Title: Na(+)/H(+) exchange regulatory cofactor NHE-RF (SLC9A3R2) in Bos taurus

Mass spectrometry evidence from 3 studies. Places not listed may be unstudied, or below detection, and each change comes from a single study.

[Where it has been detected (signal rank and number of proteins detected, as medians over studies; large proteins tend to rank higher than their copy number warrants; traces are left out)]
testis [no. 1000 of 4400 (1 study)]
anterior pituitary [no. 2200 of 3800 (1 study)]

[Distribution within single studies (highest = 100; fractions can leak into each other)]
endometrium decellularized extracellular matrix 100, oviduct decellularized extracellular matrix 53, ovarian medulla decellularized extracellular matrix 44, ovarian cortex decellularized extracellular matrix 31